== NDUFB3 – NADH dehydrogenase (ubiquinone) 1 beta subcomplex, 3, 12kDa, Equus caballus [A0A9L0RGU7] ==

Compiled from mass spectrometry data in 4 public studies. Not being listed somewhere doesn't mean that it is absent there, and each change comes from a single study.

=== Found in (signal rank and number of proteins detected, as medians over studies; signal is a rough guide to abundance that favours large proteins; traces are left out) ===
- right ventricle; rank 510 of 4600 (1 study)
- left ventricle; rank 610 of 3600 (2 studies, 400 to 830)
- left atrium; rank 610 of 3100 (3 studies, 230 to 1000)
- right atrium; rank 800 of 3900 (2 studies, 600 to 990)
- deep digital flexor tendon; rank 2200 of 3900 (1 study)
- superficial digital flexor tendon; rank 2700 of 4600 (1 study)